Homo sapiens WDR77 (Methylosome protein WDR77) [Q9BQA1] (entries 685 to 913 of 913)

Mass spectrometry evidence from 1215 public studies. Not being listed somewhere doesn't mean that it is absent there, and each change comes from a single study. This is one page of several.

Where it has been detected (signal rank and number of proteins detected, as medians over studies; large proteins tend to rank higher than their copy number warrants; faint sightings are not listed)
- A549-hACE2 cells  no. 3500 of 6700 (1 study)
- tumor  no. 3400 of 6200 (1 study)
- urothelial cells  no. 3800 of 7500 (1 study)
- urothelial cells (Homo sapiens with BK polyomavirus)  no. 3800 of 7500 (1 study)
- retinal pigment epithelium  no. 3700 of 7100 (1 study)
- GSC456 glioblastoma stem cells  no. 3700 of 7000 (1 study)
- prefrontal cortex  no. 4100 of 8500 (1 study)
- osteoblasts  no. 3700 of 7100 (1 study)
- synovial fibroblasts  no. 3400 of 6000 (1 study)
- dermal lymphatic endothelial cells  no. 3000 of 4600 (1 study)
- oral squamous cell carcinoma  no. 3000 of 4600 (1 study)
- HFFF-TERT fibroblasts (Homo sapiens with Human betaherpesvirus 5)  no. 4000 of 7800 (1 study)
- fibroblasts (Homo sapiens with Murine respirovirus)  no. 3900 of 7300 (1 study)
- mammary xenograft tumor (Homo sapiens with Mus musculus)  no. 4100 of 8100 (1 study)
- CD4+ CAR-T cells  no. 3300 of 5100 (1 study)
- kidney tubular epithelial cells  no. 4500 of 9200 (1 study)
- TEX cells  no. 3800 of 6800 (1 study)
- TIG-3 cells  no. 3800 of 6700 (1 study)
- JJN-3 cells  no. 4400 of 8400 (1 study)
- HFF-1 cells (Homo sapiens with Human betaherpesvirus 5)  no. 3500 of 5100 (1 study)
- pancreatic neuroendocrine neoplasm  no. 4100 of 7000 (1 study)
- MDA-MB-231-LM2 cells  no. 3700 of 5600 (1 study)
- kidney tubulointerstitium  no. 4100 of 6800 (1 study)
- pelvis bone marrow  no. 3700 of 5500 (1 study)
- RC-K8 cells  no. 4500 of 7800 (1 study)
- NCI-H929 cells  no. 4700 of 8500 (1 study)
- synovial membrane  no. 4300 of 7000 (1 study)
- valve interstitial cells  no. 4600 of 7600 (1 study)
- K029A cells  no. 4300 of 6600 (1 study)
- fibroblasts (Homo sapiens with Human betaherpesvirus 5)  no. 4500 of 6900 (1 study)
- SNU-423 cells  no. 4400 of 6600 (1 study)
- OCI-Ly1 cells  no. 5100 of 7900 (1 study)

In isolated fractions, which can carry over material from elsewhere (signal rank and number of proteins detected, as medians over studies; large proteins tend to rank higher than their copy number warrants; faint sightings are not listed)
- IMR-90 cells, soluble fraction  no. 300 of 7100 (1 study)
- endothelial cells, extracellular vesicles  no. 180 of 1100 (1 study)
- AGS cells, extracellular vesicles  no. 300 of 1400 (1 study)
- HEK293F cells, cytosol  no. 430 of 2900 (1 study)
- HEK293F cells, cytoplasm  no. 630 of 5700 (1 study)
- HEK293 cells, cytosol  no. 570 of 3500 (1 study)
- HCT116 cells, cytoplasm  no. 550 of 3200 (1 study)
- MEG-01 cells, secretome  no. 530 of 2300 (1 study)
- AGS cells, extracellular vesicles (Homo sapiens with Helicobacter pylori)  no. 440 of 1600 (1 study)
- NGP cells, plasma membrane  no. 820 of 5500 (1 study)
- THP-1 cells, culture medium  no. 500 of 2000 (1 study)
- HEK293T cells, extracellular vesicles  no. 520 of 2100 (2 studies, 510 to 530)
- HEK293 cells, culture medium  no. 610 of 2500 (1 study)
- Caco-2 cells, culture medium  no. 550 of 2000 (1 study)
- SW480 cells, culture medium  no. 900 of 5100 (1 study)
- Jurkat cells, extracellular vesicles  no. 820 of 4100 (2 studies, 510 to 1100)
- HEK293T cells, FUS droplets  no. 620 of 2400 (1 study)
- BLaER1 cells, chromatin  no. 900 of 4800 (1 study)
- MDA-MB-231 cells, cytosol  no. 850 of 4200 (1 study)
- U2OS cells, mitochondria-enriched membranes  no. 840 of 3900 (1 study)
- angular gyrus, sarkosyl-insoluble fraction  no. 1200 of 7500 (1 study)
- foreskin fibroblasts, cytoplasm  no. 1100 of 5900 (1 study)
- BEAS-2B cells, cytoplasm  no. 890 of 3800 (1 study)
- LAPC-4 cells, extracellular vesicles  no. 1100 of 5600 (1 study)
- MIA PaCa-2 cells, culture medium  no. 750 of 2500 (1 study)
- HEK293 cells, soluble fraction  no. 980 of 4300 (1 study)
- MCF7 cells, extracellular vesicles  no. 780 of 2600 (1 study)
- T128 cells, cell surface  no. 810 of 2800 (1 study)
- LS1034 cells, culture medium  no. 1200 of 5700 (1 study)
- IMR-5 cells, plasma membrane  no. 1100 of 4500 (1 study)
- engineered vascular tissue, ECM-enriched extract (guanidine)  no. 1400 of 7800 (1 study)
- 16HBE14o- cells, microvesicles  no. 1000 of 3800 (1 study)
- neuroblastoma xenograft, plasma membrane  no. 1100 of 4500 (1 study)
- retina, lysis buffer extract  no. 1200 of 4400 (1 study)
- naive pluripotent stem cells, chromatin  no. 1400 of 5600 (1 study)
- HEK293T cells, microsomes  no. 1600 of 6400 (1 study)
- engineered vascular tissue, soluble extract  no. 1800 of 8100 (1 study)
- A549 cells, late endosomes (Homo sapiens with Influenza A virus)  no. 2000 of 7200 (1 study)

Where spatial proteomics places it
- cytosol  U2OS cells, HEK293 cells, THP-1 cells, HaCaT cells, A549 cells
- cytosol, including cytoskeleton  HCC827 cells, NCI-H322 cells

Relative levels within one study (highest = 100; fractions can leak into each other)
- HL-60 cells 100, SD-1 cells 82, PLB-985 cells 79, KG-1a cells 77, down to MOLM-13 cells 38
- COR-L24 cells 100, SU.86.86 cells 60, KYSE-270 cells 38, TT cells 36
- U2OS cells 100, HEK293T cells 69, HCT116 cells 68, RPE1 cells 51
- HepG2 cells 100, HLE cells 96, HLF cells 94, HuH-1 cells 80, down to PLC/PRF/5 cells 23
- K562 cells 100, Jurkat cells 81, NCI-H1975 cells 69, SK-MEL-2 cells 62, down to MCF7 cells 40
- SW1990 cells 100, HPAC cells 69, PANC-1 cells 60, MIA PaCa-2 cells 47, down to AsPC-1 cells 22
- HepG2 cells 100, HLE cells 96, HLF cells 93, HuH-1 cells 80, down to PLC/PRF/5 cells 23
- JHOC-5 cells 100, ES-2 cells 74, IGROV1 cells 68, KURAMOCHI cells 67, down to SK-OV-3 cells 38
- fractions of neural stem cells: cytosol 100, whole 80, nucleus 26
- fractions of HEK293T cells: microsomes 100, whole 95, REEP5-positive ER membrane vesicles 56

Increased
- PeS-9 (4 µM, 48 h) vs DMSO vehicle, in human 22Rv1 prostate cancer cells: 1.7× (n=3)
- actinomycin D + nutlin-3a vs untreated, in human A549 lung carcinoma cells (lysate): 1.6× (n=3)
- EBV infection (2 days) vs uninfected, in primary B cells isolated from human peripheral blood and cultured: 1.7× (n=3)
- EBV infection (4 days) vs uninfected, in primary B cells isolated from human peripheral blood and cultured: 2× (n=3)
- EBV infection (7 days) vs uninfected, in primary B cells isolated from human peripheral blood and cultured: 1.8× (n=3)
- EBV infection (14 days) vs uninfected, in primary B cells isolated from human peripheral blood and cultured: 1.6× (n=3)
- novel reassortant OROV infection vs mock, in brain organoids derived from human induced pluripotent stem cells: 1.6× (n=3)
- SARS-CoV-2 infection (24 h) vs mock, in human Calu-3 cells: 1.5× (n=3)
- HSV-1 infection 36 h vs 0 h, in human gingival fibroblasts cultured in vitro: 1.8× (n=3)
- HSV-1 infection 48 h vs 0 h, in human gingival fibroblasts cultured in vitro: 1.6× (n=3)
- HSV-1 infection 72 h vs 0 h, in human gingival fibroblasts cultured in vitro: 1.8× (n=3)
- heat shock vs control, in crude chromatin fraction of human HEK293 cells: 1.6× (n=3)
- heat shock followed by recovery vs control, in crude chromatin fraction of human HEK293 cells: 1.7× (n=3)
- formalin fixation vs fresh-frozen, 120 min heat incubation, in human HEK293 cells: 3× (n=4)
- MG132 vs DMSO in cysteine-free medium, in human HEK293T cells: 1.8× (n=4)
- LYSET knockout vs wild type, in lysosomes purified from human HEK293T cells: 2.3× (n=3)
- HNF4A DNA-binding domain deletion vs wild type, at day 16, in immature hepatocytes (day 16 of differentiation) derived from human embryonic stem cells: 2.2× (n=4)
- Zika virus infection vs mock, in empty-vector control cells, in human Huh7.5 hepatoma cells transduced with lentivirus: 2× (n=4)
- dengue virus 2 infection vs mock, in empty-vector control cells, in human Huh7.5 hepatoma cells transduced with lentivirus: 2× (n=5)
- FAM134A/B/C, TEX264 and CCPG1 quintuple knockout vs wild type, in day-12 induced neurons derived from human H9 embryonic stem cells: 1.5× (n=3)
- ATG12 knockout vs wild type, in day-12 induced neurons derived from human H9 embryonic stem cells: 1.6× (n=3)
- iPSC 201B7 vs parental dermal fibroblasts, in human induced pluripotent stem cells 201B7 vs human dermal fibroblasts HDF1388 in culture: 1.7× (n=3)
- chronic BRAF-inhibitor resistant vs parental, both DMSO-treated, in human K029A melanoma cells: 1.8× (n=3)
- ATP6V1E1 knockdown vs non-targeting control, in lysosomes isolated by Lyso-IP from human K562 CRISPRi cells (total lysosomal extract): 1.9× (n=3)
- stimulation (anti-CD3/CD28, IL-12, IL-18, 18 h) vs IL-2 only, in IL-2 expanded human MAIT cells isolated from blood and cultured: 1.6× (n=4)
- IGF1 supplementation vs none, day 5 of differentiation, in primary human myotubes differentiated in culture from skeletal muscle myoblasts in serum-free medium: 1.6× (n=4)
- IGF1 supplementation vs none, day 9 of differentiation, in primary human myotubes differentiated in culture from skeletal muscle myoblasts in serum-free medium: 1.5× (n=4)
- IGF1 supplementation vs none, day 10 of differentiation, in primary human myotubes differentiated in culture from skeletal muscle myoblasts in serum-free medium: 1.8× (n=4)
- day 10 vs day 1 of differentiation, with IGF1, in primary human myotubes differentiated in culture from skeletal muscle myoblasts in serum-free medium: 2.1× (n=4)
- 5 uM brequinar (7 days) vs DMSO, in human PaTu-8902 pancreatic cancer cells: 1.3× (n=3)
- erythrocytes vs circulating reticulocytes, in human erythrocytes isolated from peripheral blood vs human circulating reticulocytes isolated from peripheral blood: 2× (n=4)
- enlarged cells vs contact-inhibited cells, both in palbociclib for 6 days, in human RPE1 cells arrested in G1 with palbociclib: 1.3× (n=3)
- 2 days after wounding vs 1 day after wounding, in full-thickness skin biopsies from leg wounds of healthy older adults: 1.6× (n=14)
- 7 days after wounding vs 1 day after wounding, in full-thickness skin biopsies from leg wounds of healthy older adults: 1.4× (n=14)
- 500 nM decitabine vs untreated, in human SKOV3-IP1 ovarian cancer cells: 1.6× (n=3)
- postoperative leakage vs no leakage, day 1 after surgery, in postoperative abdominal drain fluid from patients after pancreatic surgery: 1.6× (n=14)
- chronic vs acute stimulation at day 6, in in vitro stimulated primary human T cells: 1.6× (n=3)
- chronic vs acute stimulation at day 8, in in vitro stimulated primary human T cells: 1.8× (n=3)
- MVA infection (12 h) vs mock-infected (12 h), in PMA-differentiated human THP-1 macrophages: 1.3× (n=2)
- H2O2 (20 min) vs untreated, in chromatin fraction of human U2OS cells: 1.9× (n=4)
- H2O2 (60 min) vs untreated, in chromatin fraction of human U2OS cells: 1.5× (n=4)
- reconditioning with whole blood vs decellularized, in tissue-engineered human veins: 1.9× (n=15)
- etoposide-resistant WERI-ETOR vs parental WERI-RB1, in human WERI-RB1 retinoblastoma cells: 1.7× (n=5)

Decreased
- STM METTL3 inhibitor vs DMSO, in cultured human cells: 1.3× (n=4)
- conversion into adipocyte-like cells vs non-converted fibroblasts, in normal human dermal fibroblasts cultured in vitro: 1.6× (n=6)
- Q-VD-OPh vs DMSO vehicle, in normal human epidermal keratinocytes cultured from neonatal foreskin: 7.4× (n=3)
- gefitinib-resistant HCC827/GR vs parental HCC827, in human HCC827 lung adenocarcinoma cells: 1.6× (n=3)
- CSC-enriched spheroids in serum-free 3D culture vs adherent parental cells in serum-containing medium, in human HCT116 colorectal cancer cells: 3.5× (n=3)
- MRPS27 knockout vs wild type, in human HEK293 cells: 1.7× (n=4)
- cPDS vs untreated, in human HEK293T cells: 1.6× (n=5)
- day 12 of hepatogenic differentiation vs day 0 undifferentiated, in human induced pluripotent stem cells undergoing hepatogenic differentiation: 2.9× (n=4)
- day 12 of HC3X differentiation vs day 0 undifferentiated, in human induced pluripotent stem cells undergoing hepatogenic differentiation: 3.6× (n=4)
- day 20 of HC3X differentiation vs day 0 undifferentiated, in human induced pluripotent stem cells undergoing hepatogenic differentiation: 3.5× (n=4)
- induced hepatocytes vs iPSCs, both control, in induced hepatocytes differentiated from human iPSCs in culture vs human induced pluripotent stem cells: 2.1× (n=5)
- Ngn2-induced neurons (18 days) vs hiPSCs, in human hiPSC-derived Ngn2-induced neurons vs human hiPSCs: 2.3× (n=2)
- day 1 vs day 0 of neuronal differentiation, in H9 human embryonic stem cells differentiating into induced neurons by NGN2 induction: 1.3× (n=2)
- day 2 vs day 0 of neuronal differentiation, in H9 human embryonic stem cells differentiating into induced neurons by NGN2 induction: 1.4× (n=2)
- day 4 vs day 0 of neuronal differentiation, in H9 human embryonic stem cells differentiating into induced neurons by NGN2 induction: 1.5× (n=2)
- day 6 vs day 0 of neuronal differentiation, in H9 human embryonic stem cells differentiating into induced neurons by NGN2 induction: 1.6× (n=2); this study has 3 more such comparisons
- 9 days of differentiation vs undifferentiated iPSCs, in human iPSC-derived NGN2-induced glial-free excitatory neurons (igNeurons) differentiated from iPSCs: 1.8× (n=3)
- day 40 neurons vs undifferentiated iPSCs, in human iPSC-derived NGN2-induced glial-free excitatory neurons (igNeurons) differentiated from iPSCs: 2.5× (n=3)
- day 17 of differentiation vs day 0, in human induced pluripotent stem cells differentiated into keratinocytes in culture: 1.9× (n=5)
- day 3 of neuronal differentiation vs undifferentiated iPSCs, in human KOLF2.1J iPSCs differentiated into neurons in culture: 1.5× (n=5)
- day 7 of neuronal differentiation vs undifferentiated iPSCs, in human KOLF2.1J iPSCs differentiated into neurons in culture: 2× (n=5)
- day 10 of neuronal differentiation vs undifferentiated iPSCs, in human KOLF2.1J iPSCs differentiated into neurons in culture: 1.6× (n=5)
- day 14 of neuronal differentiation vs undifferentiated iPSCs, in human KOLF2.1J iPSCs differentiated into neurons in culture: 1.6× (n=5); this study has 2 more such comparisons
- day 7 of differentiation vs day 0 iPSCs, in human Ff-I01 iPSCs differentiated into hepatocyte-like cells in 2D culture: 2.1× (n=3)
- day 9 of differentiation vs day 0 iPSCs, in human Ff-I01 iPSCs differentiated into hepatocyte-like cells in 2D culture: 1.9× (n=3)
- day 11 of differentiation vs day 0 iPSCs, in human Ff-I01 iPSCs differentiated into hepatocyte-like cells in 2D culture: 2.5× (n=3)
- day 13 of differentiation vs day 0 iPSCs, in human Ff-I01 iPSCs differentiated into hepatocyte-like cells in 2D culture: 3.6× (n=3); this study has 2 more such comparisons
- apical-out suspension culture vs Matrigel culture, both in differentiation medium for 6 days, in human jejunal enteroids derived from adult stem cells: 1.6× (n=4)
- day 15 of differentiation vs day 0, wild type, in human LUHMES cells differentiated towards neurons in culture: 1.8× (n=3)
- A-83-01 vs no inhibitor, both with TGFb, in human LX2 hepatic stellate cells: 1.5× (n=3)
- MDA-MB-231 triple-negative breast cancer cells vs non-tumorigenic MCF-10A cells, in human MDA-MB-231 breast cancer cells vs human MCF-10A breast epithelial cells: 1.7× (n=9)
- radioresistant vs parental (radiosensitive), in human MDA-MB-231 triple-negative breast cancer cells: 1.8× (n=3)
- long-term zinc treatment vs untreated, in human PC-3 prostate cancer cells: 1.7× (n=3)
- PC3 prostate cancer cells vs benign RWPE-1 cells, both in MEM, in human PC3 prostate cancer cells vs human RWPE-1 benign prostate epithelial cells: 1.6× (n=3)
- doxycycline-induced EWSR1-FLI1 knockdown vs untreated, in human RD-ES Ewing sarcoma cells with doxycycline-inducible EWSR1-FLI1 shRNA: 1.5× (n=3)
- day 18 vs day 0 of neuronal induction, 2D culture, in human ReNcell neural stem cells differentiated into neurons: 1.3× (n=2)
- retinoic acid (7 days) vs vehicle, in human SH-SY5Y neuroblastoma cells: 1.6× (n=3)
- differentiated vs undifferentiated, wild type, in human SH-SY5Y neuroblastoma cells: 1.6× (n=3)
- retinoic acid in 10% FBS for 6 days vs undifferentiated, in human SH-SY5Y neuroblastoma cells: 1.6× (n=3)
- FB23-2 (8 µM, 24 h) vs DMSO, in patient-derived SU-DIPGXIII diffuse midline glioma cells: quantified only in DMSO control (n=3)
- 2% DMSO vs N2B27 medium without DMSO, in human naive pluripotent stem cells differentiated in 2D culture toward trophectoderm: 1.5×
- temozolomide for 6 days vs untreated, in human U251 glioblastoma cells under continuous temozolomide treatment: 2.1× (n=5)
- TNF plus Smac mimetic plus IDN-6556 (3 h) vs untreated, in culture supernatant of human U937 cells: 2× (n=4)

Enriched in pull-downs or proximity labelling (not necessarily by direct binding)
- FLAG-PLIN5 pull-down vs FLAG-β-Gal pull-down, in anti-FLAG pull-downs from human AC16 cardiomyocytes: 2.9× (n=3)
- FLAG-PLIN5(Δ461-463) pull-down vs FLAG-β-Gal pull-down, in anti-FLAG pull-downs from human AC16 cardiomyocytes: 3× (n=3)
- IL-12alpha co-IP vs empty vector, both UV-irradiated, in co-immunoprecipitates from transfected human cells: 8.8× (n=3)
- IL-23alpha co-IP vs empty vector, both UV-irradiated, in co-immunoprecipitates from transfected human cells: 7.5× (n=3)
- Sid bait pull-down vs resin without bait, untreated cells, in Sid-bait resin pull-downs from human cultured cells: 7× (n=3)
- Sid bait pull-down vs resin without bait, monensin-treated cells, in Sid-bait resin pull-downs from human cultured cells: 5.5× (n=3)
- biotin labeling vs no biotin, both after bafilomycin A1 pretreatment, in streptavidin pull-downs from human cells expressing miniTurbo-OPTN-GFP: 4.9× (n=4)
- BirA-ADAR1 p110 EAA mutant vs BirA-GFP, untreated, in BioID proximity-labeling pull-downs from human Flp-In T-REx 293 cells: quantified only in p110 EAA untreated (n=3)
- BirA-ADAR1 p110 EAA mutant vs BirA-GFP, both interferon alpha 2a treated, in BioID proximity-labeling pull-downs from human Flp-In T-REx 293 cells: quantified only in p110 EAA IFN (n=3)
- G74V FUBI-eS30-StHA pull-down vs HASt-GFP pull-down, in StrepTactin pull-downs from human HEK293 Flp-In T-REx cells: 5.4× (n=3)
- EHMT2-BirA*Flag pull-down vs BirA*Flag alone, in streptavidin pull-downs from human HEK293 cells: 19× (n=3)
- alkyne probe ABP816 pull-down vs DMSO, in streptavidin pull-downs of probe-labelled HEK293 cell lysate: quantified only in Probe ABP816 (n=3)
- alkyne probe ABP865 pull-down vs DMSO, in streptavidin pull-downs of probe-labelled HEK293 cell lysate: quantified only in Probe ABP865 (n=3)
- eGFP-FAN1 pull-down vs parental cells without GFP-FAN1, in GFP-Trap pull-downs from nuclear-enriched extracts of human HEK293 Flp-In T-REx cells: quantified only in eGFP-FAN1 bait (n=4)
- anti-CCT3 IP vs mock IgG IP, cytoplasmic fraction, in pull-downs from the cytoplasmic fraction of DSP-crosslinked human HEK293-F cells: 3.8× (n=4)
- GlcNAz labeling vs no GlcNAz, in GlcNAz click-chemistry pull-downs from human HEK293T cells: 19× (n=3)
- StrepII-GIGYF2 pull-down vs mock transfection beads, in StrepII pull-downs from human HEK293T cells: 2.2× (n=3)
- StrepII-GIGYF2 pull-down with RNase A vs mock transfection beads, in StrepII pull-downs from human HEK293T cells: 2.4× (n=3)
- HA-NS1 (F103/M106, G184) pull-down vs untransfected control, in anti-HA pull-downs from human HEK293T cells: 2.6× (n=4)
- G4PID pull-down vs miniTurbo alone, in streptavidin pull-downs from human HEK293T cells expressing miniTurbo: 53× (n=3)
- HA-FBXO31(ΔF-box) pull-down vs no-bait control, untreated cells, in anti-HA pull-downs from FBXO31-knockout human HEK293T cells expressing HA-FBXO31(ΔF-box) vs FBXO31-knockout human HEK293T cells without HA-tagged bait, anti-HA pull-downs: 2.6× (n=3)
- HA-PRRC2B long pull-down vs HA-mCherry control, in anti-HA pull-downs from human HEK293T cells transiently expressing HA-tagged proteins: 3.4× (n=4)
- FICD-FLAG pull-down vs untagged FICD control, in anti-FLAG pull-downs from human HEK293T cells co-expressing FICD and PLD3: 2.2× (n=3)
- AKAP2 pull-down vs empty vector pull-down, in Strep-Tactin pull-downs from human HEK293T cells: 3.9× (n=3)
- BBS6-GFP pull-down vs GFP alone, in anti-GFP pull-downs from human HEK293T cells transfected with GFP constructs: 2.7× (n=4)
- GFP-SNRPD2 pull-down vs GFP alone, in anti-GFP pull-downs from human Hs578T breast cancer cells expressing GFP-tagged bait vs anti-GFP pull-downs from human Hs578T breast cancer cells expressing GFP: 53× (n=4)
- CDK5RAP2 pull-down vs no-antibody control, DMSO-treated, in centrosome-bait immunoprecipitates from iPSC-derived human neural stem cells (day 15): quantified only in CDK5RAP2 DMSO (n=4)
- FLAG-GFP PPP2R1A pull-down vs FLAG-GFP alone, in FLAG-GFP tandem affinity purifications from human MCF10A cells: quantified only in MCF10A PPP2R1A (n=3)
- FLAG-GFP PPP2R1A pull-down vs FLAG-GFP alone, in FLAG-GFP tandem affinity purifications from human MDA-MB-231 cells: quantified only in MDA PPP2R1A (n=3)
- APEX2-FLAG-cortactin vs APEX2-FLAG alone, in streptavidin pull-downs of biotin-phenol labelled proteins from human MDA-MB-231 SRC Y530F cells expressing doxycycline-induced APEX2 fusions: 2.1× (n=3)
- surface-biotinylated capture vs control capture, hypoxia, in streptavidin pull-downs from patient-derived glioblastoma culture U3017MG: 5.7× (n=3)
- ARID1A antibody pull-down vs IgG control, in anti-ARID1A co-immunoprecipitations from human UROtsa urothelial cells: 2.6× (n=3)

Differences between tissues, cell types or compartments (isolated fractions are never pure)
- embryonal carcinoma cells vs foreskin fibroblasts, in Homo sapiens: 1.9× higher (n=3)
- density fraction 4 (endo-lysosomal-enriched EVs) vs fraction 1 (plasma membrane-enriched EVs), in extracellular vesicles isolated by density gradient from postmortem brain tissue of individuals with Alzheimer's disease: 1.7× lower (n=8)
- density fraction 8 vs fraction 1, in extracellular vesicles isolated by density gradient from postmortem brain tissue of individuals with Alzheimer's disease: 2.1× lower (n=5)
- nucleus vs cytosol, resting cells, in Homo sapiens CD4+ T cells: 2× lower (n=3)
- membrane/organelle fraction vs cytosol, resting cells, in Homo sapiens CD4+ T cells: 2.1× lower (n=3)
- nucleus vs cytoplasm in mock-infected cells, in Homo sapiens cultured cells: 6.2× lower (n=4)
- supermeres vs extracellular vesicle pellet, 2D culture, in conditioned medium of human DiFi colorectal cancer cells: 3.9× lower (n=3)
- supermeres vs extracellular vesicle pellet, 3D culture, in conditioned medium of human DiFi colorectal cancer cells: quantified only in EV pellet 3D (n=3)
- fibroblasts vs iPSCs, in Homo sapiens: 1.5× lower (n=3)
- nuclear vs cytoplasmic fraction, mock-infected, in Homo sapiens foreskin fibroblasts: 3.5× lower (n=3)
- nuclear fraction vs cytoplasmic fraction, in Homo sapiens HEK293F cells: 2.9× lower (n=4)
- hepatic stellate cells vs hepatocytes, in Homo sapiens: 5.1× higher (n=3)
- HepG2 cells vs PH5CH hepatocytes, in Homo sapiens: 2.4× higher (n=3)
- HLE cells vs PH5CH hepatocytes, in Homo sapiens: 2.3× higher (n=3)
- Huh-7 Lunet hepatoma cells vs HEK293 cells, in Homo sapiens: 2.1× lower (n=4)
- HUVECs vs iPSCs, in Homo sapiens: 1.7× lower (n=3)
- liver sinusoidal endothelial cells vs hepatocytes, in Homo sapiens: 4.2× higher (n=3)
- nucleus vs whole cell input, in human neural stem cells: 2.5× lower (n=4)
- nucleus vs cytosol, in human neural stem cells: 3.2× lower (n=4)

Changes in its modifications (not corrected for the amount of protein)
- T5 phosphorylation (Q9BQA1): activation for 6 h vs unstimulated, in human Jurkat T cells: 1.5× lower (n=3)
- T5 phosphorylation (Q9BQA1): M2a (M-CSF, then IL-4 and IL-13) vs M1 (GM-CSF, then LPS and IFN-γ), in primary human monocyte-derived macrophages differentiated in vitro from blood CD14+ monocytes: 3.3× higher (n=4)
- T5 phosphorylation (Q9BQA1): DYRK1B-SFB overexpression (doxycycline, 36 h) vs DYRK1B control line, in human RPE1 epithelial cells: 1.8× higher (n=2)
- T5 phosphorylation (Q9BQA1): DYRK1A(WT)-SFB overexpression vs parental, in human RPE-1 retinal pigment epithelial cells: 1.9× higher (n=4)
- T5 phosphorylation (Q9BQA1): kinase-dead DYRK1A(K188R)-SFB vs wild-type DYRK1A-SFB overexpression, in human RPE-1 retinal pigment epithelial cells: 3.5× lower (n=4)
- T5 phosphorylation (Q9BQA1): differentiated adipocytes (solvent) vs preadipocytes, in differentiated human SGBS adipocytes at day 12 vs human SGBS preadipocytes: 1.5× higher (n=4)
- T5 phosphorylation (Q9BQA1): 4 days vs 0 min of differentiation, in human pluripotent stem cells differentiating into cerebral organoids: 1.6× higher (n=4)
- T5 phosphorylation (Q9BQA1): 8 days vs 0 min of differentiation, in human pluripotent stem cells differentiating into cerebral organoids: 1.6× higher (n=4)
- T5 phosphorylation (Q9BQA1): 10 µM L41 (72 h) vs untreated, in human U251 glioblastoma cells: 2.1× lower (n=4)
- T5 phosphorylation (Q9BQA1): 10 µM ALGERNON (72 h) vs untreated, in human U251 glioblastoma cells: 1.8× lower (n=4)